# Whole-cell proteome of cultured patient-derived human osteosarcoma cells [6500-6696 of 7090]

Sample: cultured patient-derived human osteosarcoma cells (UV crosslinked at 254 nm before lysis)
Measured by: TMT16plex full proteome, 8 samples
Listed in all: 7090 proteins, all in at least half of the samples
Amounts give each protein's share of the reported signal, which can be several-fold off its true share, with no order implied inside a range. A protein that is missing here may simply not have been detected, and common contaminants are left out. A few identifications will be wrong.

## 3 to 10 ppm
ADAMTS2
ADGB
AGGF1
AGPAT2
AHR
AKR1B10
ALKBH4
AMBRA1
AMMECR1
ANKRD39
AP5S1
AP5Z1
ARAP3
ARHGAP32
ARHGEF10L
ARID4A
ARRDC1
ARV1
ARVCF
AS3MT
ASXL2
ATF2
ATG13
ATP6V1G1
ATP8B2
AUH
BCL2L12
BCOR
BDP1
BICD1
BLZF1
BST1
C18orf32
C1orf43
CC2D2A
CCDC53
CCDC97
CCNL2
CDC42SE2
CDC7
CDCA3
CDK8
CHST12
CLEC3B
CNOT6
COL10A1
COX20
CYTH1
DCAF5
DGAT1
DNAJC5
DPAGT1
DPY19L3
DYM
E4F1
EFEMP2
ELP5
EPC1
ERCC6
EXOG
FADD
FAM73A
FAM98C
FBXO4
FOPNL
FOSL1
FOXA2
FOXC1
FOXP4
FZD6
GALNT3
GANC
GPATCH2
GPSM2
HGSNAT
HSP90AB4P
IGSF3
INPP4B
IPPK
IRF9
KANSL1
KCTD20
KHNYN
KIAA0100
KLHL11
KMT2D
L3MBTL2
LGR4
LPIN2
LRCH2
LSM1
MAP2
MAPK12
MAPK13
MARS2
MDFIC
METTL2B
METTL7B
MFSD12
MFSD8
MLLT10
MLST8
MMADHC
MRPS21
MRS2
MSANTD4
MYL1
NAA40
NAGPA
NCKIPSD
NDUFA13
NIPA2
NRGN
OAS2
PAN2
PBLD
PDZD11
PEA15
PEX6
PHF1
PHOSPHO1
PIAS4
PLD2
PLEK2
PLEKHG2
PLEKHG3
PMS2
POC1B-GALNT4
POLL
PPP1R3D
PRDM10
PROSER2
PRXL2A
R3HCC1L
RAB3D
RANBP10
RECK
REEP6
RGPD5
RHBDF1
RIC8B
RIN3
RTKN
S100PBP
SARM1
SDCCAG3
SFRP1
SH3BP2
SH3RF1
SLC12A6
SLC12A7
SLC39A6
SLC41A3
SMPD2
SNX16
SREBF1
STEAP2
STK32C
STON1-GTF2A1L
STRADA
SUCO
SURF1
SYTL2
TAF10
TAF4B
TBC1D22B
TDRP
TLCD3A
TMCO6
TMEM106A
TMEM168
TMEM185B
TMEM63A
TNFAIP3
TNRC6C
TOR2A
TRAPPC2
TSEN54
TTC25
TUBB4A
USP38
VEZT
VPS13B
WASF3
WDR20
WDR60
WRAP73
XYLT2
YY1AP1
ZBED5
ZBTB33
ZKSCAN8
ZMIZ2
ZNF302
ZNF316
ZNF414
ZNF7